Rpgrip1l (Protein fantom), Mus musculus

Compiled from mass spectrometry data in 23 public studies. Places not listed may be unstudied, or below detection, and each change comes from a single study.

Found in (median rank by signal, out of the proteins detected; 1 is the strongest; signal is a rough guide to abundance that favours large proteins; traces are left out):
• colon [rank 2800 of 7400 (2 studies, 1700 to 4000)]
• B16-F10 cells [rank 3000 of 7400 (1 study)]
• testis [rank 3900 of 9500 (2 studies, 2900 to 4900)]
• NIH-3T3 cells [rank 3200 of 5700 (1 study)]
• hippocampal neurons [rank 3900 of 8000 (1 study)]
• astrocytes [rank 3500 of 6100 (1 study)]
• embryonic stem cells [rank 4400 of 7200 (1 study)]
• ML-1 cells [rank 4400 of 7000 (1 study)]
• striatum [rank 5000 of 8800 (1 study)]
• mini-oocytes [rank 4200 of 6000 (1 study)]
• lung [rank 4700 of 7400 (2 studies, 3200 to 6200)]
• brain [rank 5600 of 9400 (1 study)]
• IMG microglial cells [rank 5500 of 8300 (1 study)]

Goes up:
• Igf2 GGCT motif deletion vs wild type — C2C12 mouse myoblast cell lysates — 2-fold
• Ndufs4 knockout vs non-targeting control — allograft tumors of mouse melanoma cells grown in C57BL/6 mice — 1.4-fold (n=4)

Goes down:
• Elp3 knockout vs control, both DMSO — mouse EPP2 pancreatic cancer cells with doxycycline-induced Cas9 — 1.5-fold (n=5)
• Elp3 knockout vs control, both with 50 nM rapamycin — mouse EPP2 pancreatic cancer cells with doxycycline-induced Cas9 — 1.6-fold (n=5)

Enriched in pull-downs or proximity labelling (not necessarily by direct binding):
• Homer1 intrabody-TurboID vs control TurboID — biotinylated proteins captured from hippocampal CA1 pyramidal neurons of mice — 4.5-fold (n=4)
• anti-IgLON5 antibody-induced IgLON5 cluster proximity labeling vs control IgG labeling — primary hippocampal neurons from wild-type neonatal mice cultured to DIV12, biotinylated by antibody-guided proximity labeling — 5.7-fold (n=4)
• BIN1 isoform 1-TurboID vs cytosolic TurboID proximity labeling — streptavidin pull-downs of TurboID-biotinylated proteins from mouse N2a neuroblastoma cells stably expressing TurboID, labelled with 50 µM biotin for 30 min — 2.1-fold (n=3)

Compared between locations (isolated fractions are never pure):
• lung vs liver, ZT7 — Mus musculus nuclear extract — quantified only in Lung ZT7 (n=3)

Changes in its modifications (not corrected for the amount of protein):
• S167 phosphorylation (Q8CG73): norepinephrine (30 min) vs untreated — isolated pancreatic islets of mice — 1.4-fold lower (n=3)